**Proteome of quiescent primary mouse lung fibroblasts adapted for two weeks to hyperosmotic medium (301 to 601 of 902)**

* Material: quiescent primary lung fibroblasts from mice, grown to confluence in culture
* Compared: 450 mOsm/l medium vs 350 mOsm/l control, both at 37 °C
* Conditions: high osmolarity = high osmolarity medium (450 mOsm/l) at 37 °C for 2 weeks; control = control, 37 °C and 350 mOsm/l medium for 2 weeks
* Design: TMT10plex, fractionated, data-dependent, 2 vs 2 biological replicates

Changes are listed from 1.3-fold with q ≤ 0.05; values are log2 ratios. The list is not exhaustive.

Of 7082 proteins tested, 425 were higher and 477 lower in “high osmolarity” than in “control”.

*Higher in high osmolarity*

| gene | description | log2 fold change | same direction in |
| --- | --- | --- | --- |
| Fosl2 | Fos-related antigen 2 | +0.6 | 2/2 |
| COX2 | Cytochrome c oxidase subunit 2 | +0.6 | 2/2 |
| Fabp4 | Fatty acid-binding protein, adipocyte | +0.6 | 2/2 |
| Tmco3 | Transmembrane and coiled-coil domain-containing protein 3 | +0.6 | 2/2 |
| Abcb6 | ATP-binding cassette sub-family B member 6 | +0.6 | 2/2 |
| Stard4 | StAR-related lipid transfer protein 4 | +0.6 | 2/2 |
| Pnp | Purine nucleoside phosphorylase | +0.6 | 2/2 |
| Dnaja1 | DnaJ homolog subfamily A member 1 | +0.6 | 2/2 |
| Rgl1 | Ral guanine nucleotide dissociation stimulator-like 1 | +0.6 | 2/2 |
| Pgpep1 | Pyroglutamyl-peptidase 1 | +0.6 | 2/2 |
| Fv1 | Friend virus susceptibility protein 1 | +0.6 | 2/2 |
| Dmd | Dystrophin | +0.6 | 2/2 |
| Dusp16 | MAP kinase phosphatase-7 | +0.6 | 2/2 |
| Gdap2 | Ganglioside-induced differentiation-associated protein 2 | +0.6 | 2/2 |
| Tcp11l2 | T-complex protein 11-like protein 2 | +0.5 | 2/2 |
| Itprip | Inositol 1,4,5-trisphosphate receptor-interacting protein | +0.5 | 2/2 |
| Ehd3 | EH domain-containing protein 3 | +0.5 | 2/2 |
| Ajuba | LIM domain-containing protein ajuba | +0.5 | 2/2 |
| Vasn | Vasorin | +0.5 | 2/2 |
| Dxo | Decapping and exoribonuclease protein | +0.5 | 2/2 |
| Spns1 | Protein spinster homolog 1 | +0.5 | 2/2 |
| Ganc | Neutral alpha-glucosidase C | +0.5 | 2/2 |
| Niban2 | Protein Niban 2 | +0.5 | 2/2 |
| Nt5c2 | Cytosolic purine 5'-nucleotidase | +0.5 | 2/2 |
| Ndufa11 | NADH dehydrogenase [ubiquinone] 1 alpha subcomplex subunit 11 | +0.5 | 2/2 |
| Sdc1 | Syndecan-1 | +0.5 | 2/2 |
| Tmem9 | Proton-transporting V-type ATPase complex assembly regulator TMEM9 | +0.5 | 2/2 |
| Specc1 | Cytospin-B | +0.5 | 2/2 |
| Uaca | Uveal autoantigen with coiled-coil domains and ankyrin repeats | +0.5 | 2/2 |
| Sugct | Succinyl-CoA:glutarate CoA-transferase | +0.5 | 2/2 |
| Tapbp | Tapasin | +0.5 | 2/2 |
| Nrp2 | Neuropilin-2 | +0.5 | 2/2 |
| Sash1 | SAM and SH3 domain-containing protein 1 | +0.5 | 2/2 |
| Rtn1 | Reticulon-1 | +0.5 | 2/2 |
| Tnfrsf23 | Tumor necrosis factor receptor superfamily member 23 | +0.5 | 2/2 |
| Creld1 | Protein disulfide isomerase Creld1 | +0.5 | 2/2 |
| Serpinb6 | Serpin B6 | +0.5 | 2/2 |
| Gch1 | GTP cyclohydrolase 1 | +0.5 | 2/2 |
| Fads2 | Acyl-CoA 6-desaturase | +0.5 | 2/2 |
| Lipe | Hormone-sensitive lipase | +0.5 | 2/2 |
| Bpgm | Bisphosphoglycerate mutase | +0.5 | 2/2 |
| Epb41l5 | Band 4.1-like protein 5 | +0.5 | 2/2 |
| Clu | Clusterin | +0.5 | 2/2 |
| Cpne3 | Copine-3 | +0.5 | 2/2 |
| Rbbp9 | Serine hydrolase RBBP9 | +0.5 | 2/2 |
| Plbd2 | Putative phospholipase B-like 2 | +0.5 | 2/2 |
| Clic5 | Chloride intracellular channel protein 5 | +0.5 | 2/2 |
| Lrrc57 | Leucine-rich repeat-containing protein 57 | +0.5 | 2/2 |
| Tnxb | Tenascin-X | +0.5 | 2/2 |
| Sphk1 | Sphingosine kinase 1 | +0.5 | 2/2 |
| Inppl1 | Phosphatidylinositol 3,4,5-trisphosphate 5-phosphatase 2 | +0.5 | 2/2 |
| Ddb2 | DNA damage-binding protein 2 | +0.5 | 2/2 |
| Oard1 | ADP-ribose glycohydrolase OARD1 | +0.5 | 2/2 |
| Idi1 | Isopentenyl-diphosphate Delta-isomerase 1 | +0.5 | 2/2 |
| Wdr24 | GATOR2 complex protein WDR24 | +0.5 | 2/2 |
| Trim3 | Tripartite motif-containing protein 3 | +0.5 | 2/2 |
| Ndst1 | Bifunctional heparan sulfate N-deacetylase/N-sulfotransferase 1 | +0.5 | 2/2 |
| Selenom | Selenoprotein M | +0.5 | 2/2 |
| Lrmda | Leucine-rich melanocyte differentiation-associated protein | +0.5 | 2/2 |
| Serpinb8 | Serpin B8 | +0.5 | 2/2 |
| Tapbpl | Tapasin-related protein | +0.5 | 2/2 |
| Egln3 | Prolyl hydroxylase EGLN3 | +0.5 | 2/2 |
| Hsd17b11 | Estradiol 17-beta-dehydrogenase 11 | +0.5 | 2/2 |
| ND1 | NADH-ubiquinone oxidoreductase chain 1 | +0.5 | 2/2 |
| Rassf2 | Ras association domain-containing protein 2 | +0.5 | 2/2 |
| gag-pol | Putative gag-pol protein | +0.5 | 2/2 |
| Pts | 6-pyruvoyl tetrahydrobiopterin synthase | +0.5 | 2/2 |
| Nampt | Nicotinamide phosphoribosyltransferase | +0.5 | 2/2 |
| Scamp2 | Secretory carrier-associated membrane protein 2 | +0.5 | 2/2 |
| Mtatp6 | ATP synthase F(0) complex subunit a | +0.5 | 2/2 |
| Nedd1 | Protein NEDD1 | +0.5 | 2/2 |
| Gys1 | Glycogen [starch] synthase, muscle | +0.5 | 2/2 |
| Slc12a9 | Solute carrier family 12 member 9 | +0.5 | 2/2 |
| Rapgef6 | Rap guanine nucleotide exchange factor (GEF) 6 | +0.5 | 2/2 |
| Tmem38b | Trimeric intracellular cation channel type B | +0.5 | 2/2 |
| Cox6b1 | Cytochrome c oxidase subunit 6B1 | +0.5 | 2/2 |
| Pdgfd | Platelet-derived growth factor D | +0.5 | 2/2 |
| S100g | Protein S100-G | +0.5 | 2/2 |
| Mrpl3 | Large ribosomal subunit protein uL3m | +0.5 | 2/2 |
| Sh3bgrl2 | SH3 domain-binding glutamic acid-rich-like protein 2 | +0.5 | 2/2 |
| Lgals3 | Galectin-3 | +0.5 | 2/2 |
| Adm2 | Protein ADM2 | +0.5 | 2/2 |
| As3mt | Arsenite methyltransferase | +0.5 | 2/2 |
| Slc26a11 | Sodium-independent sulfate anion transporter | +0.5 | 2/2 |
| Sgsm3 | Small G protein signaling modulator 3 | +0.5 | 2/2 |
| Gba1 | Lysosomal acid glucosylceramidase | +0.5 | 2/2 |
| Cobll1 | Cordon-bleu protein-like 1 | +0.5 | 2/2 |
| Vma12 | Vacuolar ATPase assembly protein VMA12 | +0.5 | 2/2 |
| Tmem97 | Sigma intracellular receptor 2 | +0.5 | 2/2 |
| Pnpla6 | Patatin-like phospholipase domain-containing protein 6 | +0.5 | 2/2 |
| Acp2 | Lysosomal acid phosphatase | +0.5 | 2/2 |
| Nr1d1 | Nuclear receptor subfamily 1 group D member 1 | +0.5 | 2/2 |
| Cln5 | Bis(monoacylglycero)phosphate synthase CLN5 | +0.5 | 2/2 |
| Ldha | L-lactate dehydrogenase A chain | +0.5 | 2/2 |
| Stk38l | Serine/threonine-protein kinase 38-like | +0.5 | 2/2 |
| Pgam1 | Phosphoglycerate mutase 1 | +0.5 | 2/2 |
| Abca3 | Phospholipid-transporting ATPase ABCA3 | +0.5 | 2/2 |
| Acsl4 | Long-chain-fatty-acid--CoA ligase 4 | +0.5 | 2/2 |
| Mfsd3 | Major facilitator superfamily domain-containing protein 3 | +0.5 | 2/2 |
| Mtarc2 | Mitochondrial amidoxime reducing component 2 | +0.5 | 2/2 |
| Sbds | Ribosome maturation protein SBDS | +0.5 | 2/2 |
| Camk4 | Calcium/calmodulin-dependent protein kinase type IV | +0.5 | 2/2 |
| Cox4i1 | Cytochrome c oxidase subunit 4 isoform 1, mitochondrial | +0.5 | 2/2 |
| Opcml | Opioid binding protein/cell adhesion molecule-like | +0.5 | 2/2 |
| Fbxw17 | F-box and WD-40 domain protein 17 | +0.5 | 2/2 |
| Septin4 | Septin-4 | +0.5 | 2/2 |
| Sltm | SAFB-like transcription modulator | +0.5 | 2/2 |
| Prkg1 | cGMP-dependent protein kinase 1 | +0.5 | 2/2 |
| Renbp | N-acylglucosamine 2-epimerase | +0.5 | 2/2 |
| Vnn1 | Pantetheinase | +0.5 | 2/2 |
| Acyp2 | Acylphosphatase-2 | +0.5 | 2/2 |
| Speg | Striated muscle-specific serine/threonine-protein kinase | +0.5 | 2/2 |
| Arrb1 | Beta-arrestin-1 | +0.5 | 2/2 |
| Vegfa | Vascular endothelial growth factor A, long form | +0.5 | 2/2 |
| Rab9a | Ras-related protein Rab-9A | +0.5 | 2/2 |
| Gstt1 | Glutathione S-transferase theta-1 | +0.5 | 2/2 |
| Idh1 | Isocitrate dehydrogenase [NADP] cytoplasmic | +0.5 | 2/2 |
| Ca12 | Carbonic anhydrase 12 | +0.5 | 2/2 |
| Ppp1r9a | Protein phosphatase 1, regulatory subunit 9A | +0.5 | 2/2 |
| Slc25a30 | Kidney mitochondrial carrier protein 1 | +0.5 | 2/2 |
| Uvssa | UV-stimulated scaffold protein A | +0.5 | 2/2 |
| Slc25a15 | Mitochondrial ornithine transporter 1 | +0.5 | 2/2 |
| Vat1 | Synaptic vesicle membrane protein VAT-1 homolog | +0.5 | 2/2 |
| Rida | 2-iminobutanoate/2-iminopropanoate deaminase | +0.5 | 2/2 |
| Adamts5 | A disintegrin and metalloproteinase with thrombospondin motifs 5 | +0.5 | 2/2 |
| Anxa5 | Annexin A5 | +0.5 | 2/2 |
| Mplkip | M-phase-specific PLK1-interacting protein | +0.5 | 2/2 |
| Cyb561a3 | Lysosomal membrane ascorbate-dependent ferrireductase CYB561A3 | +0.5 | 2/2 |
| Large1 | Xylosyl- and glucuronyltransferase LARGE1 | +0.5 | 2/2 |
| H2-D1 | H-2 class I histocompatibility antigen, D-B alpha chain | +0.5 | 2/2 |
| Acan | Aggrecan core protein | +0.5 | 2/2 |
| Fmn1 | Formin-1 | +0.5 | 2/2 |
| Rraga/Rragb | Ras-related GTP-binding protein A | +0.5 | 2/2 |
| Micos10 | MICOS complex subunit Mic10 | +0.5 | 2/2 |
| Jag1 | Protein jagged-1 | +0.4 | 2/2 |
| Cds2 | Phosphatidate cytidylyltransferase 2 | +0.4 | 2/2 |
| Ctsf | Cathepsin F | +0.4 | 2/2 |
| Rnh1 | Ribonuclease inhibitor | +0.4 | 2/2 |
| Pkp4 | Plakophilin-4 | +0.4 | 2/2 |
| Tmem231 | Transmembrane protein 231 | +0.4 | 2/2 |
| Ddt | D-dopachrome decarboxylase | +0.4 | 2/2 |
| Them6 | Protein THEM6 | +0.4 | 2/2 |
| Klhl26 | Kelch-like protein 26 | +0.4 | 2/2 |
| Mbp | Myelin basic protein | +0.4 | 2/2 |
| Acat2 | Acetyl-CoA acetyltransferase, cytosolic | +0.4 | 2/2 |
| Wdcp | WD repeat and coiled-coil-containing protein | +0.4 | 2/2 |
| 2410004B18Rik | UPF0690 protein C1orf52 homolog | +0.4 | 2/2 |
| Crbn | Protein cereblon | +0.4 | 2/2 |
| Pard6b | Partitioning defective 6 homolog beta | +0.4 | 2/2 |
| Spg21 | Maspardin | +0.4 | 2/2 |

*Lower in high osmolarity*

| gene | protein | log2 fold change | same direction in |
| --- | --- | --- | --- |
| Ecm1 | Extracellular matrix protein 1 | -0.6 | 2/2 |
| Myl9 | Myosin regulatory light polypeptide 9 | -0.6 | 2/2 |
| Mndal | MndaL | -0.6 | 2/2 |
| Adam10 | Disintegrin and metalloproteinase domain-containing protein 10 | -0.6 | 2/2 |
| Fdx1 | Adrenodoxin, mitochondrial | -0.6 | 2/2 |
| Sdc4 | Syndecan-4 | -0.6 | 2/2 |
| Twsg1 | Twisted gastrulation protein homolog 1 | -0.6 | 2/2 |
| Cyp2d22 | Cytochrome P450 | -0.6 | 2/2 |
| Cd248 | Endosialin | -0.6 | 2/2 |
| Tle5 | TLE family member 5 | -0.6 | 2/2 |
| Top2a | DNA topoisomerase 2-alpha | -0.6 | 2/2 |
| Rex1bd | Required for excision 1-B domain-containing protein | -0.6 | 2/2 |
| Hmmr | Hyaluronan mediated motility receptor | -0.6 | 2/2 |
| Bhmt | Betaine--homocysteine S-methyltransferase 1 | -0.6 | 2/2 |
| Camkk2 | Calcium/calmodulin-dependent protein kinase kinase 2 | -0.6 | 2/2 |
| Extl3 | Exostosin-like 3 | -0.6 | 2/2 |
| Casp7 | Caspase-7 | -0.6 | 2/2 |
| Enpp1 | Ectonucleotide pyrophosphatase/phosphodiesterase family member 1 | -0.6 | 2/2 |
| Cdkn2aipnl | CDKN2AIP N-terminal-like protein | -0.6 | 2/2 |
| Gm20547 | Complement C2 | -0.6 | 2/2 |
| Tacc3 | Transforming acidic coiled-coil-containing protein 3 | -0.6 | 2/2 |
| Acox1 | Peroxisomal acyl-coenzyme A oxidase 1 | -0.6 | 2/2 |
| Cacna2d1 | Voltage-dependent calcium channel subunit alpha-2/delta-1 | -0.6 | 2/2 |
| Rcor3 | REST corepressor 3 | -0.6 | 2/2 |
| H2az2/H2az1 | Histone H2A.V | -0.6 | 2/2 |
| Anln | Anillin | -0.6 | 2/2 |
| Sdf2l1 | Stromal cell-derived factor 2-like protein 1 | -0.6 | 2/2 |
| Rtl8b | CAAX box 1 homolog A (Human) | -0.6 | 2/2 |
| Hp1bp3 | Heterochromatin protein 1-binding protein 3 | -0.6 | 2/2 |
| Glt8d1 | Glycosyltransferase 8 domain-containing protein 1 | -0.6 | 2/2 |
| Minpp1 | Multiple inositol polyphosphate phosphatase 1 | -0.6 | 2/2 |
| Prkdc | DNA-dependent protein kinase catalytic subunit | -0.6 | 2/2 |
| Tnip1 | TNFAIP3-interacting protein 1 | -0.6 | 2/2 |
| Hyou1 | Hypoxia up-regulated protein 1 | -0.6 | 2/2 |
| Siah2 | E3 ubiquitin-protein ligase SIAH2 | -0.6 | 2/2 |
| Zc3h13 | Zinc finger CCCH domain-containing protein 13 | -0.6 | 2/2 |
| Ifi202 | Interferon-activable protein 202 | -0.6 | 2/2 |
| Stx17 | Syntaxin-17 | -0.6 | 2/2 |
| Zwilch | Protein zwilch homolog | -0.6 | 2/2 |
| Mapkapk3 | MAP kinase-activated protein kinase 3 | -0.6 | 2/2 |
| Il6st | Interleukin-6 receptor subunit beta | -0.6 | 2/2 |
| Tma16 | Translation machinery-associated protein 16 | -0.6 | 2/2 |
| Sqstm1 | Sequestosome-1 | -0.6 | 2/2 |
| Rap2c | Ras-related protein Rap-2c | -0.6 | 2/2 |
| Ror2 | Tyrosine-protein kinase transmembrane receptor ROR2 | -0.6 | 2/2 |
| Tgfb3 | Transforming growth factor beta-3 proprotein | -0.6 | 2/2 |
| Bcat1 | Branched-chain-amino-acid aminotransferase, cytosolic | -0.6 | 2/2 |
| Rpl8 | Large ribosomal subunit protein uL2 | -0.6 | 2/2 |
| Fkbp9 | Peptidyl-prolyl cis-trans isomerase FKBP9 | -0.6 | 2/2 |
| Lyar | Cell growth-regulating nucleolar protein | -0.6 | 2/2 |
| Crispld2 | Cysteine-rich secretory protein LCCL domain-containing 2 | -0.6 | 2/2 |
| Fam3c | Protein FAM3C | -0.6 | 2/2 |
| Uri1 | Unconventional prefoldin RPB5 interactor | -0.6 | 2/2 |
| Hbegf | Proheparin-binding EGF-like growth factor | -0.6 | 2/2 |
| Noc2l | Nucleolar complex protein 2 homolog | -0.6 | 2/2 |
| Ass1 | Argininosuccinate synthase | -0.6 | 2/2 |
| Golim4 | Golgi integral membrane protein 4 | -0.6 | 2/2 |
| Dut | Deoxyuridine 5'-triphosphate nucleotidohydrolase | -0.6 | 2/2 |
| Nol6 | Nucleolar protein 6 | -0.6 | 2/2 |
| Med30 | Mediator of RNA polymerase II transcription subunit 30 | -0.6 | 2/2 |
| Dtymk | Thymidylate kinase | -0.5 | 2/2 |
| Rab38 | Ras-related protein Rab-38 | -0.5 | 2/2 |
| Pbk | Lymphokine-activated killer T-cell-originated protein kinase | -0.5 | 2/2 |
| Rps11 | Small ribosomal subunit protein uS17 | -0.5 | 2/2 |
| Ubl3 | Ubiquitin-like protein 3 | -0.5 | 2/2 |
| Rps9 | Small ribosomal subunit protein uS4 | -0.5 | 2/2 |
| Laptm4a | Lysosomal-associated transmembrane protein 4A | -0.5 | 2/2 |
| Gtpbp4 | GTP-binding protein 4 | -0.5 | 2/2 |
| Srpx | Sushi-repeat-containing protein SRPX | -0.5 | 2/2 |
| Cebpz | CCAAT/enhancer-binding protein zeta | -0.5 | 2/2 |
| Gins4 | DNA replication complex GINS protein SLD5 | -0.5 | 2/2 |
| Pear1 | Platelet endothelial aggregation receptor 1 | -0.5 | 2/2 |
| Cd302 | CD302 antigen | -0.5 | 2/2 |
| Sh3kbp1 | SH3 domain-containing kinase-binding protein 1 | -0.5 | 2/2 |
| Gsta3 | Glutathione S-transferase A3 | -0.5 | 2/2 |
| Niban1 | Protein Niban 1 | -0.5 | 2/2 |
| Setd7 | Histone-lysine N-methyltransferase SETD7 | -0.5 | 2/2 |
| Nsun2 | RNA cytosine C(5)-methyltransferase NSUN2 | -0.5 | 2/2 |
| Parn | Poly(A)-specific ribonuclease PARN | -0.5 | 2/2 |
| Fpgs | Folylpolyglutamate synthase, mitochondrial | -0.5 | 2/2 |
| Fgd6 | FYVE, RhoGEF and PH domain-containing protein 6 | -0.5 | 2/2 |
| Ces2g | Carboxylic ester hydrolase | -0.5 | 2/2 |
| Fkbp10 | Peptidyl-prolyl cis-trans isomerase FKBP10 | -0.5 | 2/2 |
| Lrp1b | Low-density lipoprotein receptor-related protein 1B | -0.5 | 2/2 |
| Nfu1 | NFU1 iron-sulfur cluster scaffold homolog, mitochondrial | -0.5 | 2/2 |
| Ncl | Nucleolin | -0.5 | 2/2 |
| Trank1 | TPR and ankyrin repeat-containing protein 1 | -0.5 | 2/2 |
| Cetn3 | Centrin-3 | -0.5 | 2/2 |
| Hist1h2af/Hist1h2ap/Hist1h2ao/… | Histone H2A type 1-F | -0.5 | 2/2 |
| Coq9 | Ubiquinone biosynthesis protein COQ9, mitochondrial | -0.5 | 2/2 |
| Smyd5 | Protein-lysine N-trimethyltransferase SMYD5 | -0.5 | 2/2 |
| Utp20 | Small subunit processome component 20 homolog | -0.5 | 2/2 |
| Galnt1 | Polypeptide N-acetylgalactosaminyltransferase 1 | -0.5 | 2/2 |
| Far1 | Fatty acyl-CoA reductase 1 | -0.5 | 2/2 |
| C3 | Complement C3 | -0.5 | 2/2 |
| Ddx21 | Nucleolar RNA helicase 2 | -0.5 | 2/2 |
| Rnf214 | RING finger protein 214 | -0.5 | 2/2 |
| Zcchc9 | Zinc finger CCHC domain-containing protein 9 | -0.5 | 2/2 |
| Rpl28 | Large ribosomal subunit protein eL28 | -0.5 | 2/2 |
| Slc38a10 | Solute carrier family 38 member 10 | -0.5 | 2/2 |
| Gnl3l | Guanine nucleotide-binding protein-like 3-like protein | -0.5 | 2/2 |
| Nt5dc2 | 5'-nucleotidase domain containing 2 | -0.5 | 2/2 |
| Cdc34 | Ubiquitin-conjugating enzyme E2 R1 | -0.5 | 2/2 |
| Tagln | Transgelin | -0.5 | 2/2 |
| Acad11 | Acyl-CoA dehydrogenase family member 11 | -0.5 | 2/2 |
| Ncaph2 | Condensin-2 complex subunit H2 | -0.5 | 2/2 |
| Man1c1 | alpha-1,2-Mannosidase | -0.5 | 2/2 |
| Glg1 | Golgi apparatus protein 1 | -0.5 | 2/2 |
| Crtap | Cartilage-associated protein | -0.5 | 2/2 |
| Ces2e | Pyrethroid hydrolase Ces2e | -0.5 | 2/2 |
| Adamts16 | A disintegrin and metalloproteinase with thrombospondin motifs 16 | -0.5 | 2/2 |
| Mta1 | Metastasis-associated protein MTA1 | -0.5 | 2/2 |
| Ivl | Involucrin | -0.5 | 2/2 |
| P3h3 | Prolyl 3-hydroxylase 3 | -0.5 | 2/2 |
| Npr3 | Atrial natriuretic peptide receptor 3 | -0.5 | 2/2 |
| Hexb | Beta-hexosaminidase subunit beta | -0.5 | 2/2 |
| Tpx2 | Targeting protein for Xklp2 | -0.5 | 2/2 |
| Mrps26 | Small ribosomal subunit protein mS26 | -0.5 | 2/2 |
| Prpf39 | Pre-mRNA-processing factor 39 | -0.5 | 2/2 |
| Mcm7 | DNA replication licensing factor MCM7 | -0.5 | 2/2 |
| Dhrs7 | Dehydrogenase/reductase SDR family member 7 | -0.5 | 2/2 |
| Bgn | Biglycan | -0.5 | 2/2 |
| Aldob | Fructose-bisphosphate aldolase B | -0.5 | 2/2 |
| Tom1l1 | TOM1-like protein 1 | -0.5 | 2/2 |
| Ddx56 | Probable ATP-dependent RNA helicase DDX56 | -0.5 | 2/2 |
| Mrpl16 | Large ribosomal subunit protein uL16m | -0.5 | 2/2 |
| Galnt2 | Polypeptide N-acetylgalactosaminyltransferase 2 | -0.5 | 2/2 |
| Prkar1a | cAMP-dependent protein kinase type I-alpha regulatory subunit | -0.5 | 2/2 |
| Trmt61a | tRNA (adenine(58)-N(1))-methyltransferase catalytic subunit TRMT61A | -0.5 | 2/2 |
| Fyttd1 | UAP56-interacting factor | -0.5 | 2/2 |
| Gfer | FAD-linked sulfhydryl oxidase ALR | -0.5 | 2/2 |
| Wnt4 | Protein Wnt-4 | -0.5 | 2/2 |
| Hspa9 | Stress-70 protein, mitochondrial | -0.5 | 2/2 |
| Col16a1 | Collagen alpha-1(XVI) chain | -0.5 | 2/2 |
| Mtrr | Methionine synthase reductase | -0.5 | 2/2 |
| Calr | Calreticulin | -0.5 | 2/2 |
| H1-5 | Histone H1.5 | -0.5 | 2/2 |
| Tm9sf3 | Transmembrane 9 superfamily member 3 | -0.5 | 2/2 |
| Bckdk | Branched-chain alpha-ketoacid dehydrogenase kinase | -0.5 | 2/2 |
| Thyn1 | Thymocyte nuclear protein 1 | -0.5 | 2/2 |
| Gpt2 | Alanine aminotransferase 2 | -0.5 | 2/2 |
| Gamt | Guanidinoacetate N-methyltransferase | -0.5 | 2/2 |
| Aen | Apoptosis-enhancing nuclease | -0.5 | 2/2 |
| Itga11 | Integrin alpha-11 | -0.5 | 2/2 |
| Gdf6 | Growth/differentiation factor 6 | -0.5 | 2/2 |
| Osmr | Oncostatin-M-specific receptor subunit beta | -0.5 | 2/2 |
| Pcsk6 | Proprotein convertase subtilisin/kexin type 6 | -0.5 | 2/2 |
| Igfbp6 | Insulin-like growth factor-binding protein 6 | -0.5 | 2/2 |
| Dgka | Diacylglycerol kinase alpha | -0.5 | 2/2 |
| Smoc1 | SPARC-related modular calcium-binding protein 1 | -0.5 | 2/2 |
| Scel | Sciellin | -0.5 | 2/2 |